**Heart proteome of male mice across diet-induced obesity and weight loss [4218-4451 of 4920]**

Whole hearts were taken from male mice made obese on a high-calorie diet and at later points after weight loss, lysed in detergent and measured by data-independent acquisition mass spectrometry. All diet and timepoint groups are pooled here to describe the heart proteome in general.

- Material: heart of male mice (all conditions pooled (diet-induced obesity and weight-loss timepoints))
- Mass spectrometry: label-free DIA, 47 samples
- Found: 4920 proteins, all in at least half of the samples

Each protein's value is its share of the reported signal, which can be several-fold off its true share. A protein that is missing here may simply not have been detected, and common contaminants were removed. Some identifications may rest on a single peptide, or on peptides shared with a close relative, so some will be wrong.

gene_name	protein_name	share (ppm)	seen_in
Sfxn4	Sideroflexin-4	2.9	46/47
Ddhd2	Triacylglycerol hydrolase DDHD2	2.8	43/47
Cpe	Carboxypeptidase E	2.8	39/47
Xrcc1	DNA repair protein XRCC1	2.8	33/47
Smim1	Small integral membrane protein 1	2.8	42/47
Dolk	Dolichol kinase	2.8	41/47
Prmt3	Protein arginine N-methyltransferase 3	2.8	43/47
Cops7b	COP9 signalosome complex subunit 7b	2.8	47/47
Tspan3	Tetraspanin-3	2.8	41/47
Nt5m	5'(3')-deoxyribonucleotidase, mitochondrial	2.8	47/47
Lsm14b	Protein LSM14 homolog B	2.8	44/47
Snx4	Sorting nexin-4	2.8	47/47
Maea	E3 ubiquitin-protein transferase MAEA	2.8	47/47
Plekhm2	Pleckstrin homology domain-containing family M member 2	2.8	47/47
Scfd2	Sec1 family domain-containing protein 2	2.8	47/47
Map3k5	Mitogen-activated protein kinase kinase kinase 5	2.8	47/47
Nup88	Nuclear pore complex protein Nup88	2.8	36/47
Filip1l	Filamin A-interacting protein 1-like	2.8	45/47
P03976	Ig kappa chain V-II region 17S29.1	2.8	31/47
Mib1	E3 ubiquitin-protein ligase MIB1	2.8	47/47
Cux1	Protein CASP	2.8	47/47
P01660	Ig kappa chain V-III region PC 3741/TEPC 111	2.8	32/47
Dnajc24	DnaJ homolog subfamily C member 24	2.8	40/47
Csad	Cysteine sulfinic acid decarboxylase	2.8	37/47
Impact	Protein IMPACT	2.8	47/47
Thoc6	THO complex subunit 6 homolog	2.7	47/47
Stkld1	Serine/threonine kinase-like domain-containing protein STKLD1	2.7	33/47
Cuedc1	CUE domain-containing protein 1	2.7	47/47
Cfap100	Cilia- and flagella-associated protein 100	2.7	47/47
Mprip	Myosin phosphatase Rho-interacting protein	2.7	47/47
Mef2a	Myocyte-specific enhancer factor 2A	2.7	43/47
Asb10	Ankyrin repeat and SOCS box protein 10	2.7	47/47
Ghdc	GH3 domain-containing protein	2.7	47/47
Elmo2	Engulfment and cell motility protein 2	2.7	47/47
Jcad	Junctional cadherin 5-associated protein	2.7	47/47
Nudt22	Uridine diphosphate glucose pyrophosphatase NUDT22	2.7	41/47
Epb41l3	Band 4.1-like protein 3	2.7	47/47
Arhgap18	Rho GTPase-activating protein 18	2.7	47/47
Armc8	Armadillo repeat-containing protein 8	2.7	47/47
Ldlrap1	Low density lipoprotein receptor adapter protein 1	2.7	44/47
Samd4a	Protein Smaug homolog 1	2.7	47/47
Wdr91	WD repeat-containing protein 91	2.7	47/47
Slc43a1	Large neutral amino acids transporter small subunit 3	2.7	31/47
Ube2l6	Ubiquitin/ISG15-conjugating enzyme E2 L6	2.7	47/47
Angptl2	Angiopoietin-related protein 2	2.7	47/47
Htt	Huntingtin	2.7	47/47
Stambp	STAM-binding protein	2.7	46/47
Smchd1	Structural maintenance of chromosomes flexible hinge domain-containing protein 1	2.7	45/47
Dab2ip	Disabled homolog 2-interacting protein	2.7	44/47
Zw10	Centromere/kinetochore protein zw10 homolog	2.7	47/47
Irgq	Immunity-related GTPase family Q protein	2.7	46/47
Itpkc	Inositol-trisphosphate 3-kinase C	2.7	45/47
Qsox2	Sulfhydryl oxidase 2	2.7	47/47
Mapk8	Mitogen-activated protein kinase 8	2.7	47/47
Clcc1	Chloride channel CLIC-like protein 1	2.7	47/47
Cpm	Carboxypeptidase M	2.7	47/47
Gdpgp1	GDP-D-glucose phosphorylase 1	2.7	44/47
Itgb6	Integrin beta-6	2.7	47/47
Cyb5d2	Neuferricin	2.7	47/47
Sdf2	Stromal cell-derived factor 2	2.7	47/47
Th	Tyrosine 3-monooxygenase	2.7	47/47
Pik3ca	Phosphatidylinositol 4,5-bisphosphate 3-kinase catalytic subunit alpha isoform	2.7	47/47
Slc25a29	Mitochondrial basic amino acids transporter	2.7	25/47
Cttnbp2nl	CTTNBP2 N-terminal-like protein	2.7	39/47
Kifc3	Kinesin-like protein KIFC3	2.7	47/47
Mindy2	Ubiquitin carboxyl-terminal hydrolase MINDY-2	2.6	47/47
Exoc3	Exocyst complex component 3	2.6	47/47
Cmtr1	Cap-specific mRNA (nucleoside-2'-O-)-methyltransferase 1	2.6	47/47
Cd44	CD44 antigen	2.6	46/47
Ccdc43	Coiled-coil domain-containing protein 43	2.6	46/47
Ikbip	Inhibitor of nuclear factor kappa-B kinase-interacting protein	2.6	41/47
Ormdl3	ORM1-like protein 3	2.6	47/47
Vps53	Vacuolar protein sorting-associated protein 53 homolog	2.6	46/47
Hexb	Beta-hexosaminidase subunit beta	2.6	44/47
Spen	Msx2-interacting protein	2.6	47/47
P4ha2	Prolyl 4-hydroxylase subunit alpha-2	2.6	33/47
Ltbp1	Latent-transforming growth factor beta-binding protein 1	2.6	47/47
Commd8	COMM domain-containing protein 8	2.6	47/47
Mettl17	Ribosome assembly protein METTL17, mitochondrial	2.6	28/47
Sestd1	SEC14 domain and spectrin repeat-containing protein 1	2.6	44/47
Tmem168	Transmembrane protein 168	2.6	47/47
Cyfip2	Cytoplasmic FMR1-interacting protein 2	2.6	47/47
Nufip2	FMR1-interacting protein NUFIP2	2.6	47/47
Mycbp2	E3 ubiquitin-protein ligase MYCBP2	2.6	46/47
Nup35	Nucleoporin NUP35	2.6	38/47
Hax1	HCLS1-associated protein X-1	2.6	47/47
Srrm3	Serine/arginine repetitive matrix protein 3	2.6	40/47
Plxdc2	Plexin domain-containing protein 2	2.6	46/47
Emcn	Endomucin	2.6	45/47
Snx24	Sorting nexin-24	2.6	46/47
Snx14	Sorting nexin-14	2.6	47/47
Pwp1	Periodic tryptophan protein 1 homolog	2.6	47/47
Cul7	Cullin-7	2.6	47/47
Srgap2	SLIT-ROBO Rho GTPase-activating protein 2	2.6	47/47
Psmd10	26S proteasome non-ATPase regulatory subunit 10	2.6	47/47
Cog3	Conserved oligomeric Golgi complex subunit 3	2.6	47/47
Sec62	Translocation protein SEC62	2.6	47/47
Dhps	Deoxyhypusine synthase	2.6	42/47
Fkbp9	Peptidyl-prolyl cis-trans isomerase FKBP9	2.5	46/47
Unc119b	Protein unc-119 homolog B	2.5	46/47
Rit1	GTP-binding protein Rit1	2.5	47/47
Eif2d	Eukaryotic translation initiation factor 2D	2.5	44/47
Mtmr2	Phosphatidylinositol-3,5-bisphosphate 3-phosphatase MTMR2	2.5	31/47
Ppcdc	Phosphopantothenoylcysteine decarboxylase	2.5	47/47
Basp1	Brain acid soluble protein 1	2.5	47/47
Pex6	Peroxisomal ATPase PEX6	2.5	43/47
Nsdhl	Sterol-4-alpha-carboxylate 3-dehydrogenase, decarboxylating	2.5	31/47
Dpp7	Dipeptidyl peptidase 2	2.5	42/47
Akr1c6	Estradiol 17 beta-dehydrogenase 5	2.5	42/47
Mettl13	eEF1A lysine and N-terminal methyltransferase	2.5	45/47
Zc3h18	Zinc finger CCCH domain-containing protein 18	2.5	47/47
Dock1	Dedicator of cytokinesis protein 1	2.5	30/47
Rgn	Regucalcin	2.5	44/47
Coa6	Cytochrome c oxidase assembly factor 6 homolog	2.5	42/47
Dhx36	ATP-dependent DNA/RNA helicase DHX36	2.5	43/47
Miox	Inositol oxygenase	2.5	35/47
Polr2a	DNA-directed RNA polymerase II subunit RPB1	2.5	35/47
Chil3	Chitinase-like protein 3	2.4	27/47
Fto	Alpha-ketoglutarate-dependent dioxygenase FTO	2.4	46/47
Exoc6	Exocyst complex component 6	2.4	43/47
Gdpd4	Glycerophosphodiester phosphodiesterase domain-containing protein 4	2.4	33/47
Slc35b1	Solute carrier family 35 member B1	2.4	29/47
Usp30	Ubiquitin carboxyl-terminal hydrolase 30	2.4	47/47
Ndc1	Nucleoporin NDC1	2.4	45/47
Elmo1	Engulfment and cell motility protein 1	2.4	47/47
Il16	Pro-interleukin-16	2.4	46/47
Sipa1	Signal-induced proliferation-associated protein 1	2.4	47/47
Ptdss2	Phosphatidylserine synthase 2	2.4	30/47
Ubr1	E3 ubiquitin-protein ligase UBR1	2.4	37/47
Mtr	Methionine synthase	2.4	47/47
Copz2	Coatomer subunit zeta-2	2.4	45/47
Arl6	ADP-ribosylation factor-like protein 6	2.4	42/47
Acap2	Arf-GAP with coiled-coil, ANK repeat and PH domain-containing protein 2	2.4	46/47
Pcbp4	Poly(rC)-binding protein 4	2.4	44/47
Serpina7	Thyroxine-binding globulin	2.4	44/47
Agap3	Arf-GAP with GTPase, ANK repeat and PH domain-containing protein 3	2.4	47/47
Gramd4	GRAM domain-containing protein 4	2.4	47/47
Commd5	COMM domain-containing protein 5	2.4	47/47
Tmem245	Transmembrane protein 245	2.4	44/47
Zfp42/Yy1/Yy2	Zinc finger protein 42	2.4	29/47
Sp100	Nuclear autoantigen Sp-100	2.4	47/47
Habp4	Intracellular hyaluronan-binding protein 4	2.4	47/47
Upp1	Uridine phosphorylase 1	2.3	41/47
Zer1	Protein zer-1 homolog	2.3	47/47
Atp6ap1	V-type proton ATPase subunit S1	2.3	46/47
Dennd5b/Dennd5a	DENN domain-containing protein 5B	2.3	33/47
Amy1	Alpha-amylase 1	2.3	47/47
Ddx20	Probable ATP-dependent RNA helicase DDX20	2.3	38/47
Poglut2	Protein O-glucosyltransferase 2	2.3	47/47
Ptcd1	Pentatricopeptide repeat-containing protein 1, mitochondrial	2.3	47/47
Wbp11	WW domain-binding protein 11	2.3	39/47
Ncam1	Neural cell adhesion molecule 1	2.3	40/47
Bcas2	Pre-mRNA-splicing factor SPF27	2.3	46/47
Cdk9	Cyclin-dependent kinase 9	2.3	45/47
Gata4	Transcription factor GATA-4	2.3	47/47
Rmnd5a	E3 ubiquitin-protein ligase RMND5A	2.3	44/47
Lgals8	Galectin-8	2.3	36/47
Jpt2	Jupiter microtubule associated homolog 2	2.3	28/47
Htatsf1	17S U2 SnRNP complex component HTATSF1	2.3	47/47
Xpo4	Exportin-4	2.3	47/47
Dhrsx	Polyprenol dehydrogenase	2.3	47/47
Znf638	Zinc finger protein 638	2.3	47/47
Gopc	Golgi-associated PDZ and coiled-coil motif-containing protein	2.3	47/47
Ceacam2	Cell adhesion molecule CEACAM2	2.3	46/47
Smpd4	Sphingomyelin phosphodiesterase 4	2.2	47/47
Noa1	Nitric oxide-associated protein 1	2.2	44/47
Styxl2	Serine/threonine/tyrosine-interacting-like protein 2	2.2	47/47
Hspa14	Heat shock 70 kDa protein 14	2.2	47/47
Sbf1	Myotubularin-related protein 5	2.2	47/47
Gabpa	GA-binding protein alpha chain	2.2	47/47
Dis3	Exosome complex exonuclease RRP44	2.2	42/47
Dnajc15	DnaJ homolog subfamily C member 15	2.2	45/47
Mms19	MMS19 nucleotide excision repair protein homolog	2.2	47/47
Washc1	WASH complex subunit 1	2.2	47/47
Selenow	Selenoprotein W	2.2	45/47
Tbl3	Transducin beta-like protein 3	2.2	31/47
Pik3r4	Phosphoinositide 3-kinase regulatory subunit 4	2.2	47/47
Trim3	Tripartite motif-containing protein 3	2.2	47/47
Washc5	WASH complex subunit 5	2.2	46/47
Rab3b	Ras-related protein Rab-3B	2.2	44/47
Pex10	Peroxisome biogenesis factor 10	2.2	46/47
Fabp2	Fatty acid-binding protein, intestinal	2.2	33/47
Cers2	Ceramide synthase 2	2.2	46/47
Tbcd	Tubulin-specific chaperone D	2.2	47/47
Wdr7	WD repeat-containing protein 7	2.2	47/47
Rragd	Ras-related GTP-binding protein D	2.2	47/47
Pds5b	Sister chromatid cohesion protein PDS5 homolog B	2.2	47/47
Kdr	Vascular endothelial growth factor receptor 2	2.2	40/47
Mrm3	rRNA methyltransferase 3, mitochondrial	2.2	36/47
Myef2	Myelin expression factor 2	2.2	47/47
Vps39	Vam6/Vps39-like protein	2.2	47/47
Gipc3	PDZ domain-containing protein GIPC3	2.1	47/47
Cilp	Cartilage intermediate layer protein 1	2.1	32/47
Ptpn12	Tyrosine-protein phosphatase non-receptor type 12	2.1	44/47
Msto1	Protein misato homolog 1	2.1	40/47
Adam9	Disintegrin and metalloproteinase domain-containing protein 9	2.1	30/47
Srpk1	SRSF protein kinase 1	2.1	45/47
Fbxo21	F-box only protein 21	2.1	47/47
Mtmr14	Phosphatidylinositol-3,5-bisphosphate 3-phosphatase MTMR14	2.1	47/47
Pdgfrb	Platelet-derived growth factor receptor beta	2.1	47/47
Ptpn23	Tyrosine-protein phosphatase non-receptor type 23	2.1	47/47
Ppp1r18	Phostensin	2.1	40/47
Tnpo2	Transportin-2	2.1	47/47
Gmds	GDP-mannose 4,6 dehydratase	2.1	46/47
Ankrd17	Ankyrin repeat domain-containing protein 17	2.1	47/47
Xkr4	XK-related protein 4	2.1	26/47
Ddi2	Protein DDI1 homolog 2	2.1	47/47
Celsr2	Cadherin EGF LAG seven-pass G-type receptor 2	2.1	42/47
Sbf2	Myotubularin-related protein 13	2.1	46/47
Ddx28	Probable ATP-dependent RNA helicase DDX28	2.1	47/47
Mfsd6	Major facilitator superfamily domain-containing protein 6	2.1	36/47
Dhrs13	Dehydrogenase/reductase SDR family member 13	2.1	47/47
Morf4l1	Mortality factor 4-like protein 1	2.1	45/47
Numb	Protein numb homolog	2.1	47/47
Tanc1	Protein TANC1	2.1	47/47
Pik3c3	Phosphatidylinositol 3-kinase catalytic subunit type 3	2.1	47/47
Q8R3Y5	Uncharacterized protein C19orf47 homolog	2.1	45/47
Dock6	Dedicator of cytokinesis protein 6	2.1	47/47
Bltp2	Bridge-like lipid transfer protein family member 2	2.1	35/47
Cobl	Protein cordon-bleu	2.1	47/47
Rps6ka5	Ribosomal protein S6 kinase alpha-5	2.1	38/47
Pes1	Pescadillo homolog	2	45/47
Ada	Adenosine deaminase	2	39/47
Gbp5	Guanylate-binding protein 5	2	28/47
Umps	Uridine 5'-monophosphate synthase	2	41/47
Znf593	Zinc finger protein 593	2	43/47
Agpat5	1-acyl-sn-glycerol-3-phosphate acyltransferase epsilon	2	47/47
Ifit2	Interferon-induced protein with tetratricopeptide repeats 2	2	40/47
Asb15	Ankyrin repeat and SOCS box protein 15	2	47/47
Ptgr1	Prostaglandin reductase 1	2	30/47
Myof	Myoferlin	2	47/47
Farp1	FERM, ARHGEF and pleckstrin domain-containing protein 1	2	45/47
Nudt17	m7GpppN-mRNA hydrolase NUDT17	2	47/47
Mup2	Major urinary protein 2	2	42/47